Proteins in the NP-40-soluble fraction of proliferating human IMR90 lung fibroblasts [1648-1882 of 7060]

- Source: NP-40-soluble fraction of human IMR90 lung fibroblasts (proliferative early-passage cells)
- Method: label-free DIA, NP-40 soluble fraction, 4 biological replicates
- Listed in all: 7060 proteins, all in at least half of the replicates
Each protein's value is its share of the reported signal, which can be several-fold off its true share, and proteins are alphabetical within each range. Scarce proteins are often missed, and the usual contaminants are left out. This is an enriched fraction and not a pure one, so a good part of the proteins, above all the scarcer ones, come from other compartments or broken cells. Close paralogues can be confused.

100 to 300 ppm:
gene	protein_id	description	known_location
AACS	Q86V21	Acetoacetyl-CoA synthetase	cytoplasm and cytosol
ABHD10	Q9NUJ1	Palmitoyl-protein thioesterase ABHD10, mitochondrial	mitochondrion
ACOT7	O00154	Cytosolic acyl coenzyme A thioester hydrolase	cytoplasm and cytosol
ACTBL2	Q562R1	Beta-actin-like protein 2	cytoplasm and cytoskeleton
ADISSP	Q9GZN8	Adipose-secreted signaling protein	secreted
ADPGK	Q9BRR6	ADP-dependent glucokinase	secreted
AK2	P54819	Adenylate kinase 2, mitochondrial	mitochondrion
ALDH1B1	P30837	Aldehyde dehydrogenase X, mitochondrial	mitochondrion
ALKBH1	Q13686	Nucleic acid dioxygenase ALKBH1	nucleus and mitochondrion
ANKRD13A	Q8IZ07	Ankyrin repeat domain-containing protein 13A	cell membrane and late endosome
ANTXR2	P58335	Anthrax toxin receptor 2	cell membrane and endoplasmic reticulum
APOL2	Q9BQE5	Apolipoprotein L2	cytoplasm
ARSA	P15289	Arylsulfatase A	endoplasmic reticulum and lysosome
ATAD3A	Q9NVI7	ATPase family AAA domain-containing protein 3A	mitochondrion
ATP6AP1	Q15904	V-type proton ATPase subunit S1	endoplasmic reticulum and cytoplasmic vesicle
ATP6V0C	P27449	V-type proton ATPase 16 kDa proteolipid subunit c	cytoplasmic vesicle and clathrin-coated vesicle membrane
ATP6V1C1	P21283	V-type proton ATPase subunit C 1	cytoplasmic vesicle and secretory vesicle
ATP6V1G1	O75348	V-type proton ATPase subunit G 1	apical cell membrane
BDH2	Q9BUT1	Dehydrogenase/reductase SDR family member 6	cytoplasm
BLMH	Q13867	Bleomycin hydrolase	cytoplasm and cytoplasmic granule
BZW2	Q9Y6E2	eIF5-mimic protein 1	cytoplasm
CBR3	O75828	Carbonyl reductase [NADPH] 3	cytoplasm
CCNK	O75909	Cyclin-K	nucleus
CCS	O14618	Copper chaperone for superoxide dismutase	cytoplasm
CD320	Q9NPF0	CD320 antigen	cell membrane
CDK2	P24941	Cyclin-dependent kinase 2	cytoplasm and cytoskeleton
CHMP2B	Q9UQN3	Charged multivesicular body protein 2b	cytoplasm and cytosol
CLCN5	P51795	H(+)/Cl(-) exchange transporter 5	Golgi and endosome membrane
CLTB	P09497	Clathrin light chain B	cytoplasmic vesicle membrane and membrane
CNPY2	Q9Y2B0	Protein canopy homolog 2	endoplasmic reticulum
CNTNAP1	P78357	Contactin-associated protein 1	membrane and cell junction
COA3	Q9Y2R0	Cytochrome c oxidase assembly factor 3 homolog, mitochondrial	mitochondrion
COX7B	P24311	Cytochrome c oxidase subunit 7B, mitochondrial	mitochondrion
CPA4	Q9UI42	Carboxypeptidase A4	secreted
CPNE2	Q96FN4	Copine-2	cytoplasm and nucleus
CSK	P41240	Tyrosine-protein kinase CSK	cytoplasm and cell membrane
CTSC	P53634	Dipeptidyl peptidase 1	lysosome
CYRIB	Q9NUQ9	CYFIP-related Rac1 interactor B	membrane and mitochondrion
DAB2	P98082	Disabled homolog 2	cytoplasm and cytoplasmic vesicle
DAZAP1	Q96EP5	DAZ-associated protein 1	cytoplasm and nucleus
DBN1	Q16643	Drebrin	cytoplasm and cell projection
DCK	P27707	Deoxycytidine kinase	nucleus
DCTN1	Q14203	Dynactin subunit 1	cytoplasm and cytoskeleton
DHDDS	Q86SQ9	Dehydrodolichyl diphosphate synthase complex subunit DHDDS	endoplasmic reticulum
DNAJA2	O60884	DnaJ homolog subfamily A member 2	membrane
DNAJB4	Q9UDY4	DnaJ homolog subfamily B member 4	cytoplasm and cell membrane
DPM1	O60762	Dolichol-phosphate mannosyltransferase subunit 1	endoplasmic reticulum
DPP4	P27487	Dipeptidyl peptidase 4	secreted and cell membrane
E7EQ34	E7EQ34	Golgi SNAP receptor complex member 2	
EDIL3	O43854	EGF-like repeat and discoidin I-like domain-containing protein 3	secreted
EI24	O14681	Etoposide-induced protein 2.4 homolog	nucleus and cytoplasm
EIF4B	P23588	Eukaryotic translation initiation factor 4B	
EIF5	P55010	Eukaryotic translation initiation factor 5	cytoplasm
EMC2	Q15006	ER membrane protein complex subunit 2	endoplasmic reticulum
ENDOD1	O94919	Endonuclease domain-containing 1 protein	secreted
EPHB2	P29323	Ephrin type-B receptor 2	cell membrane and cell projection
EPRS1	P07814	Bifunctional glutamate/proline--tRNA ligase	cytoplasm and cytosol
ERGIC2	Q96RQ1	Endoplasmic reticulum-Golgi intermediate compartment protein 2	endoplasmic reticulum and Golgi
EVA1A	Q9H8M9	Protein eva-1 homolog A	endoplasmic reticulum and lysosome
EWSR1	Q01844	RNA-binding protein EWS	nucleus and cytoplasm
EXOSC4	Q9NPD3	Exosome complex component RRP41	cytoplasm and nucleus
F10	P00742	Coagulation factor X	secreted
FAHD1	Q6P587	Oxaloacetate tautomerase FAHD1, mitochondrial	mitochondrion and cytoplasm
FDXR	P22570	NADPH:adrenodoxin oxidoreductase, mitochondrial	mitochondrion
FHAD1	A0A804HIA4	Forkhead associated phosphopeptide binding domain 1	
FIS1	Q9Y3D6	Mitochondrial fission 1 protein	mitochondrion and peroxisome
FLOT2	Q14254	Flotillin-2	cell membrane and membrane
FMC1	Q96HJ9	Protein FMC1 homolog	mitochondrion
FN3KRP	Q9HA64	Ketosamine-3-kinase	
FUBP3	Q96I24	Far upstream element-binding protein 3	nucleus
FUNDC2	Q9BWH2	FUN14 domain-containing protein 2	mitochondrion and nucleus
FXR1	A0A8V8TMQ1	RNA-binding protein FXR1	
GABPB1	Q06547	GA-binding protein subunit beta-1	nucleus
GALK1	P51570	Galactokinase	
GALNT7	Q86SF2	N-acetylgalactosaminyltransferase 7	Golgi
GAR1	Q9NY12	H/ACA ribonucleoprotein complex subunit 1	nucleus and nucleolus
GFUS	Q13630	GDP-L-fucose synthase	
GNAQ	P50148	Guanine nucleotide-binding protein G(q) subunit alpha	cell membrane and Golgi
GNPNAT1	Q96EK6	Glucosamine 6-phosphate N-acetyltransferase	Golgi and endosome membrane
H6PD	O95479	GDH/6PGL endoplasmic bifunctional protein	endoplasmic reticulum
HADHB	P55084	Trifunctional enzyme subunit beta, mitochondrial	mitochondrion and endoplasmic reticulum
HIBCH	Q6NVY1	3-hydroxyisobutyryl-CoA hydrolase, mitochondrial	mitochondrion
HLA-B	P01889	HLA class I histocompatibility antigen, B alpha chain	cell membrane and endoplasmic reticulum
HOXB5	P09067	Homeobox protein Hox-B5	nucleus
HSDL1	Q3SXM5	Inactive hydroxysteroid dehydrogenase-like protein 1	mitochondrion
IDE	P14735	Insulin-degrading enzyme	cytoplasm and cytosol
IDH3G	P51553	Isocitrate dehydrogenase [NAD] subunit gamma, mitochondrial	mitochondrion
IL6ST	P40189	Interleukin-6 receptor subunit beta	cell membrane and secreted
ITGA6	P23229	Integrin alpha-6	cell membrane
JAM3	Q9BX67	Junctional adhesion molecule C	cell membrane and cell junction
KIF5B	P33176	Kinesin-1 heavy chain	cytoplasm and cytoskeleton
KLHL12	Q53G59	Kelch-like protein 12	cytoplasmic vesicle and copii-coated vesicle
KPNA6	O60684	Importin subunit alpha-7	
LAMTOR1	Q6IAA8	Ragulator complex protein LAMTOR1	lysosome and late endosome membrane
LAPTM4B	Q86VI4	Lysosomal-associated transmembrane protein 4B	endomembrane system and late endosome membrane
LCLAT1	Q6UWP7	Lysocardiolipin acyltransferase 1	endoplasmic reticulum
LDLR	P01130	Low-density lipoprotein receptor	cell membrane and membrane
LMAN2L	Q9H0V9	VIP36-like protein	endoplasmic reticulum and Golgi
LONP1	K7EKE6	Lon protease homolog, mitochondrial	
LOX	P28300	Protein-lysine 6-oxidase	secreted and extracellular space
LPCAT1	Q8NF37	Lysophosphatidylcholine acyltransferase 1	endoplasmic reticulum and Golgi
MECR	Q9BV79	Enoyl-[acyl-carrier-protein] reductase, mitochondrial	mitochondrion and cytoplasm
MGAT2	Q10469	Alpha-1,6-mannosyl-glycoprotein 2-beta-N-acetylglucosaminyltransferase	Golgi
MIEN1	Q9BRT3	Migration and invasion enhancer 1	cytoplasm and cytosol
MOB2	Q70IA6	MOB kinase activator 2	nucleus and cytoplasm
MPC2	O95563	Mitochondrial pyruvate carrier 2	mitochondrion
MPDU1	O75352	Mannose-P-dolichol utilization defect 1 protein	membrane
MRC2	Q9UBG0	C-type mannose receptor 2	membrane
MRPL2	Q5T653	Large ribosomal subunit protein uL2m	mitochondrion
MRPL33	O75394	Large ribosomal subunit protein bL33m	mitochondrion
MRPL39	Q9NYK5	Large ribosomal subunit protein mL39	mitochondrion
MRPL44	Q9H9J2	Large ribosomal subunit protein mL44	mitochondrion
MRPL47	Q9HD33	Large ribosomal subunit protein uL29m	mitochondrion
MRPS12	O15235	Small ribosomal subunit protein uS12m	mitochondrion
MT-CO1	P00395	Cytochrome c oxidase subunit 1	mitochondrion
MTA2	O94776	Metastasis-associated protein MTA2	nucleus
MTX1	Q13505	Metaxin-1	membrane and mitochondrion
MYH9	P35579	Myosin-9	cytoplasm and cytoskeleton
MYL9	P24844	Myosin regulatory light polypeptide 9	cytoplasm and cytoskeleton
NCAPG	Q9BPX3	Condensin complex subunit 3	nucleus and cytoplasm
NCKAP1	Q9Y2A7	Nck-associated protein 1	cell membrane and cell projection
NDRG3	Q9UGV2	Protein NDRG3	
NDUFA13	Q9P0J0	NADH dehydrogenase [ubiquinone] 1 alpha subcomplex subunit 13	mitochondrion and nucleus
NDUFA8	P51970	NADH dehydrogenase [ubiquinone] 1 alpha subcomplex subunit 8	mitochondrion
NDUFAF4	Q9P032	NADH dehydrogenase [ubiquinone] 1 alpha subcomplex assembly factor 4	mitochondrion and membrane
NDUFS4	O43181	NADH dehydrogenase [ubiquinone] iron-sulfur protein 4, mitochondrial	mitochondrion
NDUFV1	P49821	NADH dehydrogenase [ubiquinone] flavoprotein 1, mitochondrial	mitochondrion
NENF	Q9UMX5	Neudesin	secreted and extracellular space
NES	P48681	Nestin	
NIPSNAP2	O75323	Protein NipSnap homolog 2	mitochondrion
NME4	O00746	Nucleoside diphosphate kinase, mitochondrial	mitochondrion
NUP62	P37198	Nuclear pore glycoprotein p62	nucleus and nuclear pore complex
OCIAD1	Q9NX40	OCIA domain-containing protein 1	endosome
OSBP	P22059	Oxysterol-binding protein 1	cytoplasm and cytosol
OSTF1	Q92882	Osteoclast-stimulating factor 1	cytoplasm
PALM2AKAP2	Q9Y2D5	PALM2-AKAP2 fusion protein	apical cell membrane
PDCD1LG2	Q9BQ51	Programmed cell death 1 ligand 2	secreted and endomembrane system
PDCL3	Q9H2J4	Phosducin-like protein 3	cytoplasm and perinuclear region
PELP1	C9JFV4	Proline-, glutamic acid- and leucine-rich protein 1	
PLCB3	Q01970	1-phosphatidylinositol 4,5-bisphosphate phosphodiesterase beta-3	cytoplasm and membrane
PLPBP	O94903	Pyridoxal phosphate homeostasis protein	
PML	P29590	Protein PML	nucleus and nucleoplasm
POLR1C	O15160	DNA-directed RNA polymerases I and III subunit RPAC1	nucleus and nucleolus
PPCS	Q9HAB8	Phosphopantothenate--cysteine ligase	
PPIL1	Q9Y3C6	Peptidyl-prolyl cis-trans isomerase-like 1	nucleus
PPP3CB	P16298	Serine/threonine-protein phosphatase 2B catalytic subunit beta isoform	cytoplasm
PPP6R3	Q5H9R7	Serine/threonine-protein phosphatase 6 regulatory subunit 3	cytoplasm and nucleus
PSMF1	Q5QPM7	Proteasome inhibitor PI31 subunit	
PTGES3	Q15185	Prostaglandin E synthase 3	cytoplasm
PVR	A0A0C4DG49	PVR cell adhesion molecule	
PYGM	P11217	Glycogen phosphorylase, muscle form	
QSOX2	Q6ZRP7	Sulfhydryl oxidase 2	membrane and secreted
RAB43	Q86YS6	Ras-related protein Rab-43	cytoplasmic vesicle and phagosome
RAB9A	P51151	Ras-related protein Rab-9A	cell membrane and endoplasmic reticulum
RBM39	Q14498	RNA-binding protein 39	nucleus
RDH11	Q8TC12	Retinol dehydrogenase 11	endoplasmic reticulum
RECQL	P46063	ATP-dependent DNA helicase Q1	nucleus
RELA	Q04206	Transcription factor p65	nucleus and cytoplasm
RFLNB	Q8N5W9	Refilin-B	cytoplasm and cytoskeleton
RFTN1	Q14699	Raftlin	cell membrane and cytoplasm
RIOX2	Q8IUF8	Ribosomal oxygenase 2	nucleus and nucleolus
RMDN1	Q96DB5	Regulator of microtubule dynamics protein 1	cytoplasm and cytoskeleton
RO60	P10155	RNA-binding protein RO60	cytoplasm
ROCK2	O75116	Rho-associated protein kinase 2	cytoplasm and cell membrane
RPL22	P35268	Large ribosomal subunit protein eL22	cytoplasm
RPL22L1	Q6P5R6	Ribosomal protein eL22-like	
RPP30	P78346	Ribonuclease P protein subunit p30	nucleus and nucleolus
SARS1	P49591	Serine--tRNA ligase, cytoplasmic	cytoplasm and nucleus
SCD	O00767	Stearoyl-CoA desaturase	endoplasmic reticulum
SCO2	O43819	Protein SCO2 homolog, mitochondrial	mitochondrion
SEC14L2	O76054	SEC14-like protein 2	cytoplasm and nucleus
SEC23IP	Q9Y6Y8	SEC23-interacting protein	cytoplasmic vesicle and copii-coated vesicle membrane
SEC24C	P53992	Protein transport protein Sec24C	cytoplasmic vesicle and copii-coated vesicle membrane
SEC62	Q99442	Translocation protein SEC62	endoplasmic reticulum
SF3A2	Q15428	Splicing factor 3A subunit 2	nucleus
SF3B2	Q13435	Splicing factor 3B subunit 2	nucleus
SGTA	O43765	Small glutamine-rich tetratricopeptide repeat-containing protein alpha	cytoplasm and nucleus
SLC17A5	Q9NRA2	Sialin	basolateral cell membrane and cytoplasmic vesicle
SLC25A13	Q9UJS0	Electrogenic aspartate/glutamate antiporter SLC25A13, mitochondrial	mitochondrion
SLC33A1	O00400	Acetyl-coenzyme A transporter 1	endoplasmic reticulum
SLC35B2	Q8TB61	Adenosine 3'-phospho 5'-phosphosulfate transporter 1	Golgi
SLC6A6	A0A087WY96	Transporter	
SLIRP	Q9GZT3	SRA stem-loop-interacting RNA-binding protein, mitochondrial	mitochondrion and nucleus
SMARCE1	Q969G3	SWI/SNF-related matrix-associated actin-dependent regulator of chromatin subfamily E member 1	nucleus
SMNDC1	O75940	Survival of motor neuron-related-splicing factor 30	nucleus and cajal body
SNRNP27	Q8WVK2	U4/U6.U5 small nuclear ribonucleoprotein 27 kDa protein	nucleus
SPAG7	O75391	Sperm-associated antigen 7	nucleus
SPON2	Q9BUD6	Spondin-2	secreted and extracellular space
SPRYD7	Q5W111	SPRY domain-containing protein 7	
SQLE	Q14534	Squalene monooxygenase	microsome membrane and endoplasmic reticulum
SSRP1	Q08945	FACT complex subunit SSRP1	nucleus and nucleolus
STAT6	P42226	Signal transducer and activator of transcription 6	cytoplasm and nucleus
STX10	O60499	Syntaxin-10	Golgi
STX4	Q12846	Syntaxin-4	cell membrane and cell projection
SUCLA2	Q9P2R7	Succinate--CoA ligase [ADP-forming] subunit beta, mitochondrial	mitochondrion
SYVN1	Q86TM6	E3 ubiquitin-protein ligase synoviolin	endoplasmic reticulum
TBC1D13	Q9NVG8	TBC1 domain family member 13	membrane and cytoplasm
TBC1D15	Q8TC07	TBC1 domain family member 15	cytoplasm
TBCC	Q15814	Tubulin-specific chaperone C	cytoplasm
TBPL1	P62380	TATA box-binding protein-like 1	cytoplasm and nucleus
THOC3	Q96J01	THO complex subunit 3	nucleus
TIPIN	Q9BVW5	TIMELESS-interacting protein	cytoplasm and nucleus
TM9SF3	Q9HD45	Transmembrane 9 superfamily member 3	membrane
TMEM106B	Q9NUM4	Transmembrane protein 106B	late endosome membrane and lysosome
TMEM11	P17152	Transmembrane protein 11, mitochondrial	mitochondrion
TMEM184C	Q9NVA4	Transmembrane protein 184C	membrane
TMEM30A	Q9NV96	Cell cycle control protein 50A	membrane and cell membrane
TMX2	Q9Y320	Thioredoxin-related transmembrane protein 2	endoplasmic reticulum and mitochondrion
TNFAIP8	O95379	Tumor necrosis factor alpha-induced protein 8	cytoplasm
TP53I3	Q53FA7	Quinone oxidoreductase PIG3	
TPRKB	Q9Y3C4	EKC/KEOPS complex subunit TPRKB	cytoplasm and cytosol
TSPAN14	Q8NG11	Tetraspanin-14	cell membrane
TUBAL3	A6NHL2	Tubulin alpha chain-like 3	cytoplasm and cytoskeleton
UBA5	Q9GZZ9	Ubiquitin-like modifier-activating enzyme 5	cytoplasm and nucleus
UBAP2L	Q14157	Ubiquitin-associated protein 2-like	nucleus and chromosome
UBQLN2	Q9UHD9	Ubiquilin-2	cytoplasm and nucleus
UBR7	Q8N806	Putative E3 ubiquitin-protein ligase UBR7	
UQCR11	O14957	Cytochrome b-c1 complex subunit 10	mitochondrion
URM1	Q9BTM9	Ubiquitin-related modifier 1	cytoplasm
UXT	Q9UBK9	Protein UXT	cytoplasm and nucleus
VAT1L	Q9HCJ6	Synaptic vesicle membrane protein VAT-1 homolog-like	
VPS26A	O75436	Vacuolar protein sorting-associated protein 26A	cytoplasm and endosome membrane
VPS33A	Q96AX1	Vacuolar protein sorting-associated protein 33A	cytoplasmic vesicle and late endosome membrane
VPS35	Q96QK1	Vacuolar protein sorting-associated protein 35	cytoplasm and membrane
VTI1A	Q96AJ9	Vesicle transport through interaction with t-SNAREs homolog 1A	cytoplasmic vesicle and Golgi
WASF2	Q9Y6W5	Actin-binding protein WASF2	cytoplasm and cytoskeleton
WASHC5	Q12768	WASH complex subunit 5	cytoplasm and cytosol
WDFY1	Q8IWB7	WD repeat and FYVE domain-containing protein 1	early endosome
WDR5	P61964	WD repeat-containing protein 5	nucleus
WDR82	Q6UXN9	WD repeat-containing protein 82	nucleus and chromosome
WLS	Q5T9L3	Protein wntless homolog	Golgi and cytoplasmic vesicle membrane
WNT5B	Q9H1J7	Protein Wnt-5b	secreted and extracellular space
XPOT	O43592	Exportin-T	nucleus and cytoplasm
XRCC4	Q13426	DNA repair protein XRCC4	nucleus and chromosome
ZPR1	O75312	Zinc finger protein ZPR1	nucleus and nucleolus